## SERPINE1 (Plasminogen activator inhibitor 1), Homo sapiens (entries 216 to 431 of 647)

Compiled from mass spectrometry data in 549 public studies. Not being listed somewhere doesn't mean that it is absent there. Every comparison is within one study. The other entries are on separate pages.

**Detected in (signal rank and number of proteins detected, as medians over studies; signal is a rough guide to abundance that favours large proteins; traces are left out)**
SW1990 cells	no. 3300 of 7000 (1 study)
MCF10A cells	no. 3300 of 6800 (4 studies, 1900 to 3700)
trophoblast stem cells	no. 2600 of 4400 (1 study)
DKFZ-BT66 cells	no. 3000 of 5700 (1 study)
heart left ventricle	no. 3300 of 6800 (2 studies, 1800 to 4900)
Hep3B2.1-7 cells	no. 3300 of 6600 (1 study)
skin organoid epidermis	no. 3400 of 7100 (1 study)
proximal tubular epithelial cells	no. 3300 of 6400 (1 study)
SK-MEL-147 cells	no. 3700 of 8000 (1 study)
embryonic stem cells	no. 3500 of 7100 (2 studies, 3300 to 3700)
thoracic aorta	no. 3500 of 6800 (1 study)
U2OS cells	no. 3000 of 5000 (9 studies, middle half 2500 to 3400)
Panc 10.05 cells	no. 3100 of 5500 (1 study)
pancreatic islets	no. 2900 of 4700 (1 study)
MIA PaCa-2 cells	no. 3300 of 6100 (3 studies, 1800 to 3600)
meibomian gland carcinoma cells	no. 2600 of 3800 (1 study)
peripheral blood leukemia cells	no. 3300 of 5800 (1 study)
UM-UC-3 cells	no. 3200 of 5200 (1 study)
pancreas	no. 3600 of 6400 (1 study)
A549 cells (Homo sapiens with Human adenovirus C serotype 5)	no. 3400 of 5600 (1 study)
bile duct	no. 3100 of 4600 (1 study)
PSN1 cells	no. 4400 of 8900 (1 study)
low-grade serous ovarian carcinoma cell lines	no. 3500 of 5500 (1 study)
HCCLM3 cells	no. 3600 of 5800 (1 study)
SaOS-2 cells	no. 4000 of 7000 (1 study)
head and neck squamous cell carcinoma tumor	no. 4600 of 9200 (1 study)
BT-549 cells	no. 3700 of 5900 (2 studies, 2700 to 4700)
myocardium	no. 3700 of 6000 (1 study)
MCF7 cells	no. 4500 of 8600 (1 study)
SKOV3-IP1 cells	no. 3900 of 6300 (1 study)
Huh7 cells (Homo sapiens with Severe acute respiratory syndrome coronavirus 2)	no. 4400 of 7600 (1 study)
glioma stem cells	no. 4300 of 7000 (1 study)
cultured cancer cells	no. 4900 of 8300 (1 study)
iPSC-derived cardiomyocytes	no. 4300 of 6500 (1 study)
LPS141 cells	no. 4500 of 6600 (1 study)
THP-1 macrophages	no. 4600 of 7100 (1 study)
melanoma	no. 4800 of 7400 (2 studies, 4400 to 5100)
liver metastasis	no. 4700 of 7000 (1 study)
fibroblasts (Homo sapiens with human cytomegalovirus)	no. 4600 of 6600 (1 study)
lung	no. 5800 of 9800 (2 studies, 4600 to 6900)
pancreatic tumor	no. 5300 of 8200 (2 studies, 5200 to 5400)
SU.86.86 cells	no. 5200 of 7900 (1 study)

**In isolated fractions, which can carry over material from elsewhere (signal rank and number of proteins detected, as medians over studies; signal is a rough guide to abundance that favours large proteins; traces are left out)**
RKO cells, culture medium	no. 1 of 2200 (1 study)
HUVEC, culture medium	no. 2 of 3100 (1 study)
SW480 cells, culture medium	no. 4 of 3700 (2 studies, 1 to 7)
PANC-1 cells, culture medium	no. 3 of 1600 (3 studies, 2 to 33)
HBEC3-KT cells, culture medium	no. 3 of 460 (1 study)
N/TERT keratinocytes, culture medium	no. 4 of 740 (1 study)
brain microvascular endothelial cells, extracellular vesicles	no. 7 of 2200 (2 studies, 4 to 10)
HS-5 cells, culture medium	no. 7 of 1900 (1 study)
pancreatic stellate cells, cell surface	no. 7 of 1800 (1 study)
HUVEC, extracellular matrix deposit	no. 7 of 1700 (1 study)
WI-26 fibroblasts, culture medium	no. 8 of 2000 (1 study)
mesenchymal stromal cells, extracellular vesicles	no. 9 of 2200 (1 study)
amniotic mesenchymal stem cells, culture medium	no. 7 of 970 (1 study)
keratinocytes, culture medium	no. 9 of 1400 (2 studies, 8 to 10)
amniotic epithelial cells, culture medium	no. 8 of 890 (1 study)
hTERT-RPE1 cells, culture medium	no. 7 of 540 (1 study)
dental pulp stem cells, culture medium	no. 15 of 2300 (1 study)
stem cells from human exfoliated deciduous teeth, culture medium	no. 17 of 2100 (1 study)
iPSC-derived cardiac fibroblast matrix, decellularized extracellular matrix	no. 29 of 5700 (1 study)
H1703 cells, culture medium	no. 13 of 1100 (1 study)
A549 cells, culture medium	no. 17 of 1400 (3 studies, 14 to 22)
HBEC34-KT cells, culture medium	no. 18 of 1400 (1 study)
bone marrow mesenchymal stromal cells, culture medium	no. 16 of 1100 (2 studies, 13 to 20)
bone marrow mesenchymal stem cells, culture medium	no. 15 of 760 (2 studies, 7 to 23)
RPE-1 cells, cell-derived extracellular matrix	no. 19 of 1200 (1 study)
RPE-1 cells, culture medium	no. 10 of 270 (2 studies, 8 to 11)
mesenchymal stem cells, culture medium	no. 18 of 950 (1 study)
induced pluripotent stem cells, culture medium	no. 26 of 1600 (1 study)
adipose-derived stem cells, culture medium	no. 18 of 700 (1 study)
adipose-derived mesenchymal stromal cells, culture medium	no. 22 of 870 (4 studies, 7 to 78)
keratinocytes, integrin adhesion complexes	no. 29 of 1500 (1 study)
pancreatic stellate cells, culture medium	no. 35 of 2100 (1 study)
adipocytes, culture medium	no. 31 of 1600 (1 study)
ASC52telo cells, extracellular vesicles	no. 48 of 3700 (1 study)
cancer-associated fibroblasts, culture medium	no. 52 of 4100 (1 study)
dermal fibroblasts, culture medium	no. 32 of 1500 (2 studies, 8 to 56)
U251 cells, culture medium	no. 12 of 200 (1 study)
IMR-90 cells, culture medium	no. 14 of 270 (1 study)
H1975 cells, culture medium	no. 23 of 640 (1 study)
endometrial stromal cells, culture medium	no. 24 of 620 (1 study)
fibroblasts, culture medium	no. 22 of 510 (2 studies, 2 to 43)
J82 cells, extracellular matrix	no. 21 of 430 (1 study)
MDA-MB-231 cells, culture medium	no. 56 of 2300 (4 studies, 31 to 150)
SW1573 cells, culture medium	no. 40 of 970 (1 study)
nasal epithelial cells, mucus	no. 81 of 4000 (1 study)
SW480 cells, extracellular vesicles	no. 62 of 2000 (1 study)
3D bone model, culture medium	no. 66 of 2300 (1 study)
HPDE H6c7 cells, culture medium	no. 33 of 510 (1 study)
lung cancer cell lines, culture medium	no. 95 of 4100 (1 study)
cardiac fibroblasts, culture medium	no. 19 of 160 (1 study)
adipose-derived mesenchymal stem cells, culture medium	no. 25 of 270 (1 study)
mesenchymal stromal cells, culture medium	no. 20 of 150 (1 study)
colorectal cancer cell lines, culture medium	no. 100 of 4100 (1 study)
IMR-90 cells, lysosomes	no. 61 of 1300 (1 study)
podocytes, integrin adhesion complexes	no. 28 of 280 (1 study)
Wharton's jelly mesenchymal stem cells, culture medium	no. 19 of 120 (1 study)
mesenchymal progenitors, culture medium	no. 24 of 190 (1 study)
BxPC-3 cells, culture medium	no. 89 of 2600 (1 study)
trophectoderm stem cells, extracellular vesicles	no. 90 of 2300 (1 study)
endothelial cells, extracellular vesicles	no. 64 of 1100 (1 study)
UM-UC-3 cells, extracellular matrix	no. 50 of 650 (1 study)
myotubes, culture medium	no. 100 of 2500 (1 study)
HPDE cells, culture medium	no. 92 of 2000 (1 study)
cardiac progenitor cells, extracellular vesicles	no. 66 of 960 (2 studies, 25 to 110)
bronchial epithelial cells, mucus	no. 130 of 4000 (1 study)
glioblastoma cells, culture medium	no. 100 of 2400 (1 study)
MIA PaCa-2 cells, cell surface	no. 81 of 1300 (1 study)
HNSCC cell lines, culture medium	no. 130 of 3000 (1 study)
placenta, culture medium	no. 46 of 360 (1 study)
platelets, secretome	no. 110 of 1900 (1 study)
PANC-1 cells, cell surface	no. 100 of 1400 (1 study)
brain microvascular endothelial cells, culture medium	no. 110 of 1700 (1 study)
hBMSC-TERT cells, culture medium	no. 37 of 180 (1 study)
dermal fibroblasts, extracellular matrix	no. 110 of 1400 (1 study)
Huh7 cells, culture medium	no. 120 of 1400 (1 study)
HepG2 cells, culture medium	no. 110 of 1100 (1 study)
pancreatic cancer cell lines, culture medium	no. 180 of 2900 (2 studies, 100 to 250)
engineered vascular tissue, soluble extract	no. 300 of 8100 (1 study)
AsPC-1 cells, culture medium	no. 130 of 1300 (1 study)
IMR-90 cells, soluble fraction	no. 300 of 7100 (1 study)
HepaRG cells, culture medium	no. 57 of 260 (1 study)
vascular smooth muscle cells, extracellular matrix	no. 78 of 480 (1 study)
trophectoderm stem cells, cell surface	no. 120 of 1000 (1 study)
fibroblasts, organelles (Homo sapiens with Murine respirovirus)	no. 310 of 6700 (1 study)
fibroblasts, organelles	no. 320 of 6700 (1 study)
amniotic fluid, depleted of abundant proteins (Homo sapiens with Human cytomegalovirus)	no. 120 of 960 (1 study)
MIHA cells, extracellular vesicles	no. 180 of 1800 (1 study)
HT-29 cells, culture medium	no. 200 of 2200 (1 study)
breast fibroblasts, extracellular vesicles	no. 140 of 1100 (1 study)
engineered vascular tissue, ECM-enriched extract (guanidine)	no. 390 of 7800 (1 study)
MRC-5 cells, extracellular vesicles	no. 130 of 830 (1 study)
MIA PaCa-2 cells, culture medium	no. 220 of 2500 (3 studies, 12 to 290)
vascular smooth muscle cells, extracellular vesicles	no. 230 of 2300 (2 studies, 21 to 440)
cancer-associated myofibroblasts, culture medium	no. 160 of 1000 (1 study)
iPSC-derived astrocytes, culture medium	no. 290 of 3100 (1 study)
trophectoderm stem cells, nanovesicles	no. 240 of 2100 (1 study)
786-O cells, extracellular vesicles	no. 140 of 690 (1 study)
primary hepatocytes, culture medium	no. 160 of 870 (1 study)
HCT116 cells, culture medium	no. 270 of 2400 (2 studies, 220 to 330)
OVCAR-8 cells, cell surface	no. 220 of 1300 (1 study)
H3255 cells, culture medium	no. 180 of 840 (1 study)
HaCaT cells, culture medium	no. 160 of 660 (1 study)
HCC4011 cells, culture medium	no. 180 of 850 (1 study)
T24 cells, extracellular matrix	no. 190 of 880 (1 study)
HT-29 cells, extracellular vesicles	no. 310 of 2300 (1 study)
MDA-MB-231 cells, exosomes	no. 150 of 530 (1 study)
amniotic fluid, extracellular vesicles	no. 380 of 3400 (2 studies, 300 to 470)
blood serum, depleted of abundant proteins	no. 220 of 1000 (2 studies, 180 to 250)
HCC4006 cells, culture medium	no. 210 of 850 (1 study)
IMR-90 cells, insoluble fraction	no. 640 of 7300 (1 study)
iPSC-derived cardiomyocytes, culture medium	no. 300 of 1500 (1 study)
glioblastoma cells, mitochondria-associated membranes	no. 670 of 7500 (1 study)
H522 cells, culture medium	no. 270 of 1300 (1 study)
MHCC97L cells, extracellular vesicles	no. 300 of 1500 (1 study)
H2228 cells, culture medium	no. 290 of 1300 (1 study)
H1650 cells, culture medium	no. 210 of 730 (1 study)
pancreatic ductal adenocarcinoma cells, secretome	no. 460 of 3100 (1 study)
H1299 cells, nuclear inclusions	no. 500 of 3300 (1 study)
MDA-MB-231 cells, extracellular vesicles	no. 390 of 2000 (2 studies, 290 to 490)
AC16 cells, extracellular vesicles	no. 400 of 2000 (1 study)
JEG-3 cells, extracellular vesicles (Homo sapiens with Zika virus)	no. 400 of 1600 (1 study)
foreskin fibroblasts, cytoplasm	no. 760 of 5900 (1 study)
Man-13 embryonic stem cells, culture medium	no. 480 of 2300 (1 study)
colorectal cancer organoids, culture medium	no. 620 of 3700 (1 study)
JEG-3 cells, extracellular vesicles	no. 470 of 1600 (1 study)
MRC-5 cells, membranes	no. 650 of 2800 (1 study)
PANC-1 cells, extracellular vesicles	no. 640 of 2500 (1 study)
fibroblasts, mitochondria	no. 670 of 2300 (1 study)
iPSC-derived astrocytes, extracellular vesicles (Homo sapiens with JC polyomavirus)	no. 850 of 3600 (1 study)
A549 cells, late endosomes (Homo sapiens with Influenza A virus)	no. 1300 of 7200 (1 study)
myoblasts, membranes	no. 810 of 3000 (1 study)
PC-3 cells, membranes	no. 1100 of 4600 (1 study)
A549 cells, early endosomes (Homo sapiens with Influenza A virus)	no. 1500 of 7400 (1 study)
fibroblasts, cytosol (Homo sapiens with Murine respirovirus)	no. 1300 of 5900 (1 study)
pancreatic cancer cell lines, cell surface	no. 1100 of 3600 (1 study)
MDA-MB-231 cells, nucleus	no. 1200 of 4600 (1 study)
fibroblasts, nucleus	no. 1500 of 6600 (1 study)
fibroblasts, cytosol	no. 1400 of 6100 (1 study)
fibroblasts, nucleus (Homo sapiens with Murine respirovirus)	no. 1600 of 6600 (1 study)

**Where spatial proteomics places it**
endoplasmic reticulum (UniProt gives secreted)	MRC-5 cells, A549 cells
plasma membrane	SGBS preadipocytes

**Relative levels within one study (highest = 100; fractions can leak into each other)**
pleura cancer cell lines 100, autonomic ganglia cancer cell lines 89, central nervous system cancer cell lines 70, kidney cancer cell lines 62, down to haematopoietic and lymphoid cancer cell lines 5
HBMEC/ciB cells crude membranes 100, HBMEC/ciB cells plasma membrane 87, hCMEC/D3 cells crude membranes 45, hCMEC/D3 cells plasma membrane 38
BT-549 cells 100, HCC1937 cells 18, HCC1954 cells 13, HCC1187 cells 11, down to MCF7 cells 9
MDA-MB-231 cells 100, BT-549 cells 57, HCC1937 cells 12, SUM185PE cells 11, down to HCC2157 cells 9
SCC61 cells 100, JSQ-3 cells 11
hepatic stellate cells 100, liver sinusoidal endothelial cells 50
foreskin fibroblasts 100, embryoid bodies 17, induced pluripotent stem cells 10
RKO cells 100, HT-29 cells 10, induced pluripotent stem cells 8
foreskin fibroblasts 100, embryoid bodies 25, embryonic stem cells 19
foreskin fibroblasts 100, embryoid bodies 31, embryonic stem cells 16
ECRF24 cells 100, A-498 cells 1
foreskin fibroblasts 100, 2102Ep cells 56
fractions of trophectoderm stem cells: extracellular vesicles 100, whole 32, nanovesicles 22
RPE1 cells 100, U2OS cells 14, HCT116 cells 2, HEK293T cells 2
HLE cells 100, HLF cells 94, SNU-387 cells 50, PH5CH hepatocytes 20, down to PLC/PRF/5 cells 1
LPS141 cells 100, BLM cells 100, SK-MEL-147 cells 63, A431 cells 11, down to NCI-H1975 cells 10
PANC-1 cells 100, SW1990 cells 29, Panc 10.05 cells 27, MIA PaCa-2 cells 1
RKO cells 100, GAMG cells 28, HepG2 cells 5, U2OS cells 4, down to HEK293 cells 1
HLE cells 100, HLF cells 93, SNU-387 cells 50, PH5CH cells 20, down to PLC/PRF/5 cells 1
NCI-H1975 cells culture medium 100, NCI-H23 cells culture medium 2, NCI-H1437 cells culture medium 2
astrocytes 100, GIN31 cells 31, GIN28 cells 26, GIN8 cells 8
astrocytes membranes 100, GIN31 cells membranes 62, GIN28 cells membranes 35, GIN8 cells membranes 15
ES-2 cells 100, SK-OV-3 cells 47, CaOV3 cells 6
fractions of MDA-MB-231 cells: small extracellular vesicles 100, motile vesicles 55, blebbisomes 47, large extracellular vesicles 39

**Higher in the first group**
human A1847 ovarian cancer cells | dBET6-resistant vs parental | 2.6-fold (n=4)
human A1847 ovarian cancer cells | thalidomide-degrader-resistant vs parental | 1.8-fold (n=4)
human A549 lung carcinoma cells (lysate) | actinomycin D + nutlin-3a vs untreated | 5.4-fold (n=3)
human A549 cells | PR8 wild-type influenza A virus infection vs mock | 1.6-fold (n=6)
human A549 cells | NS1 G184R vs NS1 G184 virus (F103/M106 background) | 2.4-fold (n=6)
human A549 cells | NS1 G184R vs NS1 G184 virus (dsRNA-binding mutant, F103/M106 background) | 1.9-fold (n=6)
human A549 lung adenocarcinoma cells expressing ACE2 and H2B-mRFP, infected with SARS-CoV-2 | MDM2 knockout vs non-targeting control, both infected with SARS-CoV-2 | 1.5-fold (n=4)
human A549 lung adenocarcinoma cells | bleomycin (60 ug/mL, 72 h) vs DMSO control | 5.1-fold (n=5)
human A549 lung adenocarcinoma cells | dexamethasone (1 µM, 48 h) vs untreated | 1.9-fold (n=4)